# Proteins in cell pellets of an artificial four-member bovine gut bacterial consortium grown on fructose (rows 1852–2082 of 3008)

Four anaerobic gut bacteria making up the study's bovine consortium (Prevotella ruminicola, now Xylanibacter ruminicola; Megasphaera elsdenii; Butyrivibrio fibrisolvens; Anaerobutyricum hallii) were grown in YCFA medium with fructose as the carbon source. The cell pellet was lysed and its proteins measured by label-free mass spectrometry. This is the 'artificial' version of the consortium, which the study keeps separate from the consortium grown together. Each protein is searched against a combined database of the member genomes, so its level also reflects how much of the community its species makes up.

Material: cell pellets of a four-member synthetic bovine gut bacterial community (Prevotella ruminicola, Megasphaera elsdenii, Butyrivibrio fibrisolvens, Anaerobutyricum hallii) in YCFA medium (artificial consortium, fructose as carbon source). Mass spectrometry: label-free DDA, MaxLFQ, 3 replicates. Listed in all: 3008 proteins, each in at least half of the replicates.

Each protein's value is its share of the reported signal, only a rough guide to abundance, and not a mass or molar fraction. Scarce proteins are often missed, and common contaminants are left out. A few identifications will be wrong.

| rank | id | description | matched species | amount (ppm) | seen in |
| --- | --- | --- | --- | --- | --- |
| 1852 | WP_013065585.1 | molecular chaperone DnaK |  | 49 | 3/3 |
| 1853 | SHH93470.1 | hypothetical protein SAMN02745229_01222 | Butyrivibrio fibrisolvens | 49 | 3/3 |
| 1854 | SHH45218.1 | AAA domain-containing protein | Butyrivibrio fibrisolvens | 49 | 3/3 |
| 1855 | SHI38938.1 | metallo-beta-lactamase family protein | Butyrivibrio fibrisolvens | 49 | 3/3 |
| 1856 | SHH13468.1 | Pentapeptide repeat-containing protein | Butyrivibrio fibrisolvens | 49 | 3/3 |
| 1857 | AVO74905.1 | 50S ribosomal protein L31 | Megasphaera elsdenii | 49 | 3/3 |
| 1858 | SHI28598.1 | methyl-accepting chemotaxis protein | Butyrivibrio fibrisolvens | 49 | 2/3 |
| 1859 | AVO73527.1 | trpR protein | Megasphaera elsdenii | 49 | 3/3 |
| 1860 | WP_013065276.1 | ATP-binding cassette domain-containing protein | Prevotella ruminicola | 49 | 3/3 |
| 1861 | SHI31335.1 | Glycosyltransferase involved in cell wall bisynthesis | Butyrivibrio fibrisolvens | 49 | 3/3 |
| 1862 | WP_013063758.1 | glutamine synthetase | Prevotella ruminicola | 49 | 3/3 |
| 1863 | WP_013065482.1 | 16S rRNA (cytidine(1402)-2'-O)-methyltransferase |  | 49 | 3/3 |
| 1864 | AVO73970.1 | L-serine ammonia-lyase, iron-sulfur-dependent, subunit alpha | Megasphaera elsdenii | 49 | 2/3 |
| 1865 | WP_013064879.1 | 2-C-methyl-D-erythritol 2,4-cyclodiphosphate synthase | Prevotella ruminicola | 49 | 3/3 |
| 1866 | WP_013064955.1 | SIMPL domain-containing protein |  | 48 | 2/3 |
| 1867 | AVO75058.1 | aspartate--tRNA ligase | Megasphaera elsdenii | 48 | 3/3 |
| 1868 | SHI26160.1 | beta-galactosidase | Butyrivibrio fibrisolvens | 48 | 3/3 |
| 1869 | SHJ07763.1 | Methyltransferase domain-containing protein | Butyrivibrio fibrisolvens | 48 | 3/3 |
| 1870 | WP_041385470.1 | hypothetical protein | Prevotella ruminicola | 48 | 3/3 |
| 1871 | WP_013065342.1 | TonB-dependent receptor | Prevotella ruminicola | 48 | 3/3 |
| 1872 | SHI98268.1 | GTP-binding protein | Butyrivibrio fibrisolvens | 48 | 3/3 |
| 1873 | SHI25059.1 | Acetyltransferase (GNAT) domain-containing protein | Butyrivibrio fibrisolvens | 48 | 3/3 |
| 1874 | SHI27923.1 | peptide-methionine (S)-S-oxide reductase | Butyrivibrio fibrisolvens | 48 | 2/3 |
| 1875 | SHI40667.1 | uncharacterized protein, YigZ family | Butyrivibrio fibrisolvens | 48 | 3/3 |
| 1876 | WP_013063141.1 | bifunctional dihydroorotate dehydrogenase B NAD binding subunit/NADPH-dependent glutamate synthase |  | 48 | 3/3 |
| 1877 | WP_014015863.1 | class II fructose-bisphosphatase | Megasphaera elsdenii | 48 | 3/3 |
| 1878 | SHH44933.1 | Isopentenyldiphosphate isomerase | Butyrivibrio fibrisolvens | 48 | 3/3 |
| 1879 | SHI04653.1 | replicative DNA helicase | Butyrivibrio fibrisolvens | 48 | 3/3 |
| 1880 | AVO74381.1 | RNase J family beta-CASP ribonuclease | Megasphaera elsdenii | 48 | 3/3 |
| 1881 | WP_013064070.1 | molecular chaperone DnaJ | Prevotella ruminicola | 48 | 3/3 |
| 1882 | SHI15375.1 | c-di-GMP-binding flagellar brake protein YcgR, contains PilZNR and PilZ domains | Butyrivibrio fibrisolvens | 48 | 3/3 |
| 1883 | AVO74890.1 | oxidoreductase | Megasphaera elsdenii | 48 | 2/3 |
| 1884 | WP_013064462.1 | bifunctional histidinol-phosphatase/imidazoleglycerol-phosphate dehydratase HisB | Prevotella ruminicola | 48 | 3/3 |
| 1885 | WP_013063718.1 | hypothetical protein |  | 48 | 2/3 |
| 1886 | AVO74987.1 |  | Megasphaera elsdenii | 48 | 3/3 |
| 1887 | WP_013065209.1 | 50S ribosomal protein L29 |  | 47 | 3/3 |
| 1888 | SHH43655.1 | GTP-binding protein LepA | Butyrivibrio fibrisolvens | 47 | 3/3 |
| 1889 | SHH70101.1 | ribosomal-protein-alanine N-acetyltransferase | Butyrivibrio fibrisolvens | 47 | 3/3 |
| 1890 | WP_041386690.1 | aminotransferase class I/II-fold pyridoxal phosphate-dependent enzyme | Prevotella ruminicola | 47 | 3/3 |
| 1891 | SHI20117.1 | putative hydrolase | Butyrivibrio fibrisolvens | 47 | 3/3 |
| 1892 | AVO75332.1 | bifunctional diaminohydroxyphosphoribosylaminopyrimidine deaminase/5-amino-6-(5-phosphoribosylamino)uracil reductase RibD | Megasphaera elsdenii | 47 | 2/3 |
| 1893 | WP_013064891.1 | hypothetical protein |  | 47 | 3/3 |
| 1894 | AVO74659.1 | DUF1653 domain-containing protein | Megasphaera elsdenii | 47 | 3/3 |
| 1895 | AVO75318.1 | guanylate kinase | Megasphaera elsdenii | 47 | 3/3 |
| 1896 | AVO73670.1 | L-lactate dehydrogenase | Megasphaera elsdenii | 47 | 2/3 |
| 1897 | SHI25970.1 | 16S rRNA (adenine1518-N6/adenine1519-N6)-dimethyltransferase | Butyrivibrio fibrisolvens | 47 | 3/3 |
| 1898 | SHI93411.1 | Glycosyl hydrolase family 67 N-terminus | Butyrivibrio fibrisolvens | 47 | 3/3 |
| 1899 | CS3D02G535900.1.cds1 |  |  | 47 | 3/3 |
| 1900 | WP_013065072.1 | 1-deoxy-D-xylulose-5-phosphate reductoisomerase |  | 47 | 3/3 |
| 1901 | SHI29196.1 | transcriptional regulator, BadM/Rrf2 family | Butyrivibrio fibrisolvens | 47 | 3/3 |
| 1902 | SHI60082.1 | hypothetical protein SAMN02745229_03342 | Butyrivibrio fibrisolvens | 47 | 3/3 |
| 1903 | SHI18616.1 | dihydroneopterin aldolase / 2-amino-4-hydroxy-6-hydroxymethyldihydropteridine diphosphokinase | Butyrivibrio fibrisolvens | 47 | 2/3 |
| 1904 | SHH69680.1 | hypothetical protein SAMN02745229_00849 | Butyrivibrio fibrisolvens | 46 | 3/3 |
| 1905 | WP_013065407.1 | F0F1 ATP synthase subunit delta |  | 46 | 3/3 |
| 1906 | SHJ07725.1 | 8-oxo-dGTP diphosphatase | Butyrivibrio fibrisolvens | 46 | 3/3 |
| 1907 | SHI18262.1 | hypothetical protein SAMN02745229_01900 | Butyrivibrio fibrisolvens | 46 | 3/3 |
| 1908 | SHH70181.1 | NAD+ diphosphatase | Butyrivibrio fibrisolvens | 46 | 3/3 |
| 1909 | AVO75179.1 | glutamine synthetase | Megasphaera elsdenii | 46 | 3/3 |
| 1910 | SHI25552.1 | hypothetical protein SAMN02745229_02464 | Butyrivibrio fibrisolvens | 46 | 3/3 |
| 1911 | SHI25294.1 | transcriptional regulator, CarD family | Butyrivibrio fibrisolvens | 46 | 3/3 |
| 1912 | AVO75099.1 | type I-C CRISPR-associated protein Cas7/Csd2 | Megasphaera elsdenii | 46 | 2/3 |
| 1913 | SHI15765.1 | fructuronate reductase | Butyrivibrio fibrisolvens | 46 | 3/3 |
| 1914 | WP_013065046.1 | uridine kinase |  | 46 | 3/3 |
| 1915 | SHH03364.1 | hypothetical protein SAMN02745229_00047 | Butyrivibrio fibrisolvens | 46 | 2/3 |
| 1916 | AVO75218.1 | 6-phosphofructokinase | Megasphaera elsdenii | 46 | 3/3 |
| 1917 | WP_013063570.1 | protein phosphatase 2C domain-containing protein | Prevotella ruminicola | 46 | 3/3 |
| 1918 | SHI46748.1 | ATP-dependent Clp protease ATP-binding subunit ClpC | Butyrivibrio fibrisolvens | 46 | 3/3 |
| 1919 | SHH53409.1 | Protein of unknown function | Butyrivibrio fibrisolvens | 46 | 3/3 |
| 1920 | WP_013063334.1 | integration host factor subunit beta |  | 46 | 3/3 |
| 1921 | AVO74785.1 | UDP-N-acetylmuramoyl-tripeptide--D-alanyl-D-alanine ligase | Megasphaera elsdenii | 46 | 2/3 |
| 1922 | AVO74876.1 | transcription repressor NadR | Megasphaera elsdenii | 46 | 2/3 |
| 1923 | WP_013064919.1 | formate-dependent phosphoribosylglycinamide formyltransferase | Prevotella ruminicola | 45 | 2/3 |
| 1924 | SHI96713.1 | Cro/C1-type HTH DNA-binding domain-containing protein | Butyrivibrio fibrisolvens | 45 | 3/3 |
| 1925 | SHI03064.1 | Glycosyl transferase family 2 | Butyrivibrio fibrisolvens | 45 | 3/3 |
| 1926 | WP_013065673.1 | DUF2807 domain-containing protein | Prevotella ruminicola | 45 | 2/3 |
| 1927 | WP_013064694.1 | DUF5606 domain-containg protein |  | 45 | 3/3 |
| 1928 | AVO74141.1 | recombination protein RecR | Megasphaera elsdenii | 45 | 3/3 |
| 1929 | SHI15297.1 | RNA polymerase sigma factor for flagellar operon FliA | Butyrivibrio fibrisolvens | 45 | 3/3 |
| 1930 | SHI39334.1 | ABC-2 type transport system ATP-binding protein | Butyrivibrio fibrisolvens | 45 | 3/3 |
| 1931 | WP_013064621.1 | ABC transporter ATP-binding protein |  | 45 | 3/3 |
| 1932 | WP_013064542.1 | 30S ribosomal protein S3 |  | 45 | 3/3 |
| 1933 | AVO74694.1 | hypothetical protein C6362_07005 | Megasphaera elsdenii | 45 | 2/3 |
| 1934 | WP_013064194.1 | phosphomethylpyrimidine synthase ThiC | Prevotella ruminicola | 45 | 3/3 |
| 1935 | SHI02979.1 | radical SAM additional 4Fe4S-binding SPASM domain-containing protein | Butyrivibrio fibrisolvens | 45 | 3/3 |
| 1936 | SHI23391.1 | anti-sigma B factor antagonist | Butyrivibrio fibrisolvens | 45 | 3/3 |
| 1937 | WP_049769098.1 | sigma-70 family RNA polymerase sigma factor | Prevotella ruminicola | 45 | 3/3 |
| 1938 | AVO74846.1 | DUF177 domain-containing protein | Megasphaera elsdenii | 45 | 3/3 |
| 1939 | WP_013065329.1 | hypothetical protein | Prevotella ruminicola | 45 | 3/3 |
| 1940 | AVO75057.1 | histidine--tRNA ligase | Megasphaera elsdenii | 45 | 2/3 |
| 1941 | AVO74358.1 | carbonic anhydrase | Megasphaera elsdenii | 45 | 2/3 |
| 1942 | AVO75045.1 | haloacid dehalogenase | Megasphaera elsdenii | 45 | 3/3 |
| 1943 | WP_041386433.1 | histidinol-phosphate aminotransferase family protein | Prevotella ruminicola | 45 | 3/3 |
| 1944 | WP_013063116.1 | tRNA preQ1(34) S-adenosylmethionine ribosyltransferase-isomerase QueA |  | 45 | 3/3 |
| 1945 | SHH13679.1 | HAD-superfamily subfamily IIA hydrolase, TIGR01457 | Butyrivibrio fibrisolvens | 45 | 3/3 |
| 1946 | WP_013064912.1 | YhcH/YjgK/YiaL family protein | Prevotella ruminicola | 44 | 3/3 |
| 1947 | WP_013065001.1 | argininosuccinate lyase |  | 44 | 3/3 |
| 1948 | SHJ06119.1 | putative GTP pyrophosphokinase | Butyrivibrio fibrisolvens | 44 | 3/3 |
| 1949 | SHI20089.1 | thymidine kinase | Butyrivibrio fibrisolvens | 44 | 3/3 |
| 1950 | WP_013064333.1 | thiazole biosynthesis protein ThiJ | Prevotella ruminicola | 44 | 2/3 |
| 1951 | AVO75221.1 | glutamate-1-semialdehyde-2,1-aminomutase | Megasphaera elsdenii | 44 | 3/3 |
| 1952 | WP_013064884.1 | asparagine--tRNA ligase |  | 44 | 3/3 |
| 1953 | AVO74126.1 | acyl-CoA dehydrogenase | Megasphaera elsdenii | 44 | 2/3 |
| 1954 | SHH69736.1 | hypothetical protein SAMN02745229_00851 | Butyrivibrio fibrisolvens | 44 | 3/3 |
| 1955 | WP_013065455.1 | ribosome assembly cofactor RimP |  | 44 | 3/3 |
| 1956 | SHI52630.1 | glycerol kinase | Butyrivibrio fibrisolvens | 44 | 3/3 |
| 1957 | WP_013063839.1 | valine--tRNA ligase | Prevotella ruminicola | 44 | 3/3 |
| 1958 | WP_013063765.1 | response regulator transcription factor | Prevotella ruminicola | 44 | 3/3 |
| 1959 | WP_021908065.1 | 30S ribosomal protein S13 |  | 44 | 3/3 |
| 1960 | AVO73862.1 | TatD family deoxyribonuclease | Megasphaera elsdenii | 44 | 2/3 |
| 1961 | SHI11854.1 | D-tyrosyl-tRNA(Tyr) deacylase | Butyrivibrio fibrisolvens | 44 | 3/3 |
| 1962 | WP_096239083.1 | class II fructose-1,6-bisphosphate aldolase | Anaerobutyricum hallii | 44 | 3/3 |
| 1963 | SHI83163.1 | hypothetical protein SAMN02745229_03710 | Butyrivibrio fibrisolvens | 44 | 2/3 |
| 1964 | WP_013063814.1 | carbon-nitrogen hydrolase | Prevotella ruminicola | 43 | 2/3 |
| 1965 | WP_013064119.1 | alkaline phosphatase family protein | Prevotella ruminicola | 43 | 3/3 |
| 1966 | SHI26854.1 | Acyl-CoA hydrolase | Butyrivibrio fibrisolvens | 43 | 2/3 |
| 1967 | SHI03499.1 | HAD-superfamily phosphatase, subfamily IIIC/FkbH-like domain-containing protein | Butyrivibrio fibrisolvens | 43 | 3/3 |
| 1968 | AVO75225.1 | hydroxymethylbilane synthase | Megasphaera elsdenii | 43 | 2/3 |
| 1969 | SHH84120.1 | Protein of unknown function | Butyrivibrio fibrisolvens | 43 | 3/3 |
| 1970 | WP_013063905.1 | peptidylprolyl isomerase | Prevotella ruminicola | 43 | 3/3 |
| 1971 | AVO74179.1 | PTS fructose transporter subunit IIC | Megasphaera elsdenii | 43 | 3/3 |
| 1972 | WP_013065436.1 | aspartate carbamoyltransferase regulatory subunit |  | 43 | 3/3 |
| 1973 | WP_013065717.1 | DUF4957 domain-containing protein | Prevotella ruminicola | 43 | 3/3 |
| 1974 | SHI22466.1 | Arsenate reductase, glutaredoxin family | Butyrivibrio fibrisolvens | 43 | 3/3 |
| 1975 | WP_013065554.1 | arginine--tRNA ligase |  | 43 | 3/3 |
| 1976 | SHI77776.1 | acetolactate synthase, large subunit | Butyrivibrio fibrisolvens | 43 | 3/3 |
| 1977 | WP_013065308.1 | hypothetical protein |  | 43 | 3/3 |
| 1978 | SHH42638.1 | DNA polymerase I | Butyrivibrio fibrisolvens | 43 | 3/3 |
| 1979 | WP_013064368.1 | ATP-binding cassette domain-containing protein | Prevotella ruminicola | 42 | 3/3 |
| 1980 | WP_013065495.1 | methionyl-tRNA formyltransferase | Prevotella ruminicola | 42 | 3/3 |
| 1981 | SHH41069.1 | iron (metal) dependent repressor, DtxR family | Butyrivibrio fibrisolvens | 42 | 3/3 |
| 1982 | SHH10975.1 | Acetyltransferase (GNAT) family protein | Butyrivibrio fibrisolvens | 42 | 3/3 |
| 1983 | SHI38486.1 | alpha-galactosidase | Butyrivibrio fibrisolvens | 42 | 3/3 |
| 1984 | SHH13036.1 | hypothetical protein SAMN02745229_00309 | Butyrivibrio fibrisolvens | 42 | 3/3 |
| 1985 | AVO75088.1 | glyoxalase | Megasphaera elsdenii | 42 | 3/3 |
| 1986 | SHI96762.1 | hypothetical protein SAMN02745229_03907 | Butyrivibrio fibrisolvens | 42 | 3/3 |
| 1987 | WP_013063546.1 | ParB/RepB/Spo0J family partition protein |  | 42 | 3/3 |
| 1988 | WP_013064376.1 | glycoside hydrolase family 97 protein | Prevotella ruminicola | 42 | 3/3 |
| 1989 | SHH58046.1 | L-serine dehydratase | Butyrivibrio fibrisolvens | 42 | 3/3 |
| 1990 | AVO73932.1 | nickel-dependent lactate racemase | Megasphaera elsdenii | 42 | 2/3 |
| 1991 | SHI29888.1 | hypothetical protein SAMN02745229_02857 | Butyrivibrio fibrisolvens | 42 | 3/3 |
| 1992 | SHI25093.1 | Acetyltransferase (GNAT) family protein | Butyrivibrio fibrisolvens | 42 | 3/3 |
| 1993 | AVO75107.1 | UDP-galactopyranose mutase | Megasphaera elsdenii | 42 | 2/3 |
| 1994 | WP_013064128.1 | alpha-L-fucosidase | Prevotella ruminicola | 42 | 3/3 |
| 1995 | AVO75408.1 | NAD(P)-dependent oxidoreductase | Megasphaera elsdenii | 42 | 3/3 |
| 1996 | AVO75433.1 | VWA domain-containing protein | Megasphaera elsdenii | 41 | 3/3 |
| 1997 | AVO75267.1 | PHP domain-containing protein | Megasphaera elsdenii | 41 | 2/3 |
| 1998 | WP_013065147.1 | STAS domain-containing protein |  | 41 | 2/3 |
| 1999 | SHH88659.1 | tRNA-2-methylthio-N6-dimethylallyladenosine synthase | Butyrivibrio fibrisolvens | 41 | 3/3 |
| 2000 | AVO74583.1 | ribosome biogenesis GTPase Der | Megasphaera elsdenii | 41 | 2/3 |
| 2001 | SHI22002.1 | EDD domain protein, DegV family | Butyrivibrio fibrisolvens | 41 | 3/3 |
| 2002 | SHJ03085.1 | altronate hydrolase | Butyrivibrio fibrisolvens | 41 | 3/3 |
| 2003 | SHH13639.1 | Glycerol-3-phosphate responsive antiterminator (mRNA-binding) | Butyrivibrio fibrisolvens | 41 | 3/3 |
| 2004 | SHI72038.1 | Cys-tRNA(Pro)/Cys-tRNA(Cys) deacylase | Butyrivibrio fibrisolvens | 41 | 3/3 |
| 2005 | SHI28314.1 | Methyltransferase domain-containing protein | Butyrivibrio fibrisolvens | 41 | 3/3 |
| 2006 | WP_013065016.1 | glutamate--tRNA ligase | Prevotella ruminicola | 41 | 3/3 |
| 2007 | SHI22495.1 | hypothetical protein SAMN02745229_02193 | Butyrivibrio fibrisolvens | 41 | 3/3 |
| 2008 | SHH48930.1 | alcohol dehydrogenase | Butyrivibrio fibrisolvens | 41 | 3/3 |
| 2009 | WP_013064343.1 | ketoacyl-ACP synthase III |  | 41 | 3/3 |
| 2010 | WP_143040144.1 | ribulose-phosphate 3-epimerase | Prevotella ruminicola | 41 | 3/3 |
| 2011 | WP_013065074.1 | aspartate--tRNA ligase | Prevotella ruminicola | 41 | 3/3 |
| 2012 | SHH83675.1 | septum formation protein | Butyrivibrio fibrisolvens | 41 | 2/3 |
| 2013 | SHI78906.1 | Acetyltransferase (GNAT) family protein | Butyrivibrio fibrisolvens | 41 | 3/3 |
| 2014 | SHH88132.1 | ribose 5-phosphate isomerase B | Butyrivibrio fibrisolvens | 41 | 3/3 |
| 2015 | SHI24366.1 | DNA-binding transcriptional regulator, GntR family | Butyrivibrio fibrisolvens | 41 | 3/3 |
| 2016 | WP_013063873.1 | serpin family protein | Prevotella ruminicola | 41 | 3/3 |
| 2017 | AVO74855.1 | flavodoxin | Megasphaera elsdenii | 41 | 2/3 |
| 2018 | WP_013065220.1 | glutamine--tRNA ligase/YqeY domain fusion protein |  | 41 | 3/3 |
| 2019 | SHI29067.1 | Lysophospholipase, alpha-beta hydrolase superfamily | Butyrivibrio fibrisolvens | 41 | 3/3 |
| 2020 | AVO74414.1 | 50S ribosomal protein L7ae-like protein | Megasphaera elsdenii | 41 | 2/3 |
| 2021 | AVO74929.1 | isoleucine--tRNA ligase | Megasphaera elsdenii | 40 | 3/3 |
| 2022 | WP_013064972.1 | protein translocase subunit SecDF | Prevotella ruminicola | 40 | 3/3 |
| 2023 | WP_013064259.1 | uroporphyrinogen-III synthase | Prevotella ruminicola | 40 | 3/3 |
| 2024 | SHI60124.1 | 23S rRNA (uracil-5-)-methyltransferase RumA | Butyrivibrio fibrisolvens | 40 | 3/3 |
| 2025 | WP_013065589.1 | 6,7-dimethyl-8-ribityllumazine synthase |  | 40 | 2/3 |
| 2026 | AVO74909.1 | threonylcarbamoyl-AMP synthase | Megasphaera elsdenii | 40 | 3/3 |
| 2027 | SHI59108.1 | phosphoesterase RecJ domain-containing protein | Butyrivibrio fibrisolvens | 40 | 3/3 |
| 2028 | AVO74998.1 | Nif3-like dinuclear metal center hexameric protein | Megasphaera elsdenii | 40 | 2/3 |
| 2029 | SHH02590.1 | SPFH domain / Band 7 family protein | Butyrivibrio fibrisolvens | 40 | 2/3 |
| 2030 | AVO75180.1 | hypothetical protein C6362_09650 | Megasphaera elsdenii | 40 | 3/3 |
| 2031 | AVO73547.1 | tetratricopeptide repeat protein | Megasphaera elsdenii | 40 | 2/3 |
| 2032 | WP_013064960.1 | serine protease | Prevotella ruminicola | 39 | 3/3 |
| 2033 | SHI97927.1 | protein of unknown function | Butyrivibrio fibrisolvens | 39 | 2/3 |
| 2034 | SHI20403.1 | YbbR domain-containing protein | Butyrivibrio fibrisolvens | 39 | 3/3 |
| 2035 | SHH03451.1 | probable rRNA maturation factor | Butyrivibrio fibrisolvens | 39 | 3/3 |
| 2036 | WP_013063494.1 | polyprenyl synthetase family protein |  | 39 | 3/3 |
| 2037 | AVO75287.1 | isoprenyl transferase | Megasphaera elsdenii | 39 | 2/3 |
| 2038 | WP_013065210.1 | 30S ribosomal protein S13 |  | 39 | 3/3 |
| 2039 | SHH85041.1 | LacI family transcriptional regulator | Butyrivibrio fibrisolvens | 39 | 3/3 |
| 2040 | SHH68203.1 | Vancomycin resistance protein YoaR, contains peptidoglycan-binding and VanW domains | Butyrivibrio fibrisolvens | 39 | 3/3 |
| 2041 | WP_013065532.1 | signal recognition particle protein |  | 39 | 3/3 |
| 2042 | SHH92480.1 | conserved hypothetical protein (putative transposase or invertase) | Butyrivibrio fibrisolvens | 39 | 3/3 |
| 2043 | WP_013063899.1 | glycoside hydrolase family 92 protein | Prevotella ruminicola | 39 | 3/3 |
| 2044 | AVO74760.1 | NADPH-dependent 7-cyano-7-deazaguanine reductase QueF | Megasphaera elsdenii | 39 | 3/3 |
| 2045 | SHI25403.1 | hypothetical protein SAMN02745229_02442 | Butyrivibrio fibrisolvens | 39 | 3/3 |
| 2046 | SHI48752.1 | Protein of unknown function | Butyrivibrio fibrisolvens | 39 | 3/3 |
| 2047 | WP_041386013.1 | hypothetical protein | Prevotella ruminicola | 39 | 3/3 |
| 2048 | WP_013064564.1 | DUF1573 domain-containing protein |  | 39 | 3/3 |
| 2049 | SHI21747.1 | 2-enoate reductase | Butyrivibrio fibrisolvens | 39 | 3/3 |
| 2050 | WP_005344625.1 | 30S ribosomal protein S4 |  | 39 | 2/3 |
| 2051 | SHI22963.1 | Holliday junction DNA helicase subunit RuvA | Butyrivibrio fibrisolvens | 39 | 3/3 |
| 2052 | SHI12623.1 | AAA domain (dynein-related subfamily) | Butyrivibrio fibrisolvens | 39 | 2/3 |
| 2053 | SHH04490.1 | 2-phosphosulfolactate phosphatase | Butyrivibrio fibrisolvens | 39 | 2/3 |
| 2054 | WP_013064883.1 | S46 family peptidase | Prevotella ruminicola | 39 | 3/3 |
| 2055 | AVO74994.1 | DNA-binding response regulator | Megasphaera elsdenii | 39 | 2/3 |
| 2056 | SHI19987.1 | LacI family transcriptional regulator | Butyrivibrio fibrisolvens | 38 | 3/3 |
| 2057 | SHH85492.1 | L-ascorbate metabolism protein UlaG, beta-lactamase superfamily | Butyrivibrio fibrisolvens | 38 | 3/3 |
| 2058 | WP_041385886.1 | LruC domain-containing protein | Prevotella ruminicola | 38 | 3/3 |
| 2059 | WP_013065658.1 | family 43 glycosylhydrolase | Prevotella ruminicola | 38 | 3/3 |
| 2060 | SHH88436.1 | protein of unknown function | Butyrivibrio fibrisolvens | 38 | 3/3 |
| 2061 | SHI24066.1 | segregation and condensation protein B | Butyrivibrio fibrisolvens | 38 | 3/3 |
| 2062 | SHI12681.1 | hypothetical protein SAMN02745229_01553 | Butyrivibrio fibrisolvens | 38 | 2/3 |
| 2063 | SHI42343.1 | oligopeptide transport system ATP-binding protein | Butyrivibrio fibrisolvens | 38 | 3/3 |
| 2064 | AVO74829.1 | hypothetical protein C6362_07730 | Megasphaera elsdenii | 38 | 3/3 |
| 2065 | WP_013064202.1 | molecular chaperone HtpG |  | 38 | 3/3 |
| 2066 | SHI17533.1 | 2-C-methyl-D-erythritol 4-phosphate cytidylyltransferase | Butyrivibrio fibrisolvens | 38 | 3/3 |
| 2067 | AVO74803.1 | phenylalanine--tRNA ligase subunit alpha | Megasphaera elsdenii | 38 | 3/3 |
| 2068 | xyn10D-fae1A | Endo-1,4-beta-xylanase/feruloyl esterase | Xylanibacter ruminicola | 38 | 3/3 |
| 2069 | SHI28332.1 | dTDP-4-dehydrorhamnose 3,5-epimerase | Butyrivibrio fibrisolvens | 38 | 2/3 |
| 2070 | SHI26048.1 | DNA-binding response regulator, OmpR family, contains REC and winged-helix (wHTH) domain | Butyrivibrio fibrisolvens | 38 | 2/3 |
| 2071 | SHI15886.1 | basic membrane protein A | Butyrivibrio fibrisolvens | 38 | 3/3 |
| 2072 | WP_013063123.1 | DNA cytosine methyltransferase | Prevotella ruminicola | 38 | 3/3 |
| 2073 | WP_013065238.1 | TonB-dependent receptor | Prevotella ruminicola | 38 | 3/3 |
| 2074 | WP_013064410.1 | 5'-methylthioadenosine/S-adenosylhomocysteine nucleosidase | Prevotella ruminicola | 38 | 2/3 |
| 2075 | WP_143040091.1 | family 20 glycosylhydrolase | Prevotella ruminicola | 37 | 3/3 |
| 2076 | WP_005347536.1 | 30S ribosomal protein S17 | Anaerobutyricum hallii | 37 | 3/3 |
| 2077 | WP_013065089.1 | family 20 glycosylhydrolase | Prevotella ruminicola | 37 | 3/3 |
| 2078 | SHH85416.1 | Sugar phosphate isomerase/epimerase | Butyrivibrio fibrisolvens | 37 | 2/3 |
| 2079 | WP_013063020.1 | 7-cyano-7-deazaguanine synthase QueC |  | 37 | 3/3 |
| 2080 | AVO74813.1 | alanine--tRNA ligase | Megasphaera elsdenii | 37 | 3/3 |
| 2081 | WP_013063277.1 | translational GTPase TypA | Prevotella ruminicola | 37 | 3/3 |
| 2082 | WP_013063977.1 | formate C-acetyltransferase |  | 37 | 3/3 |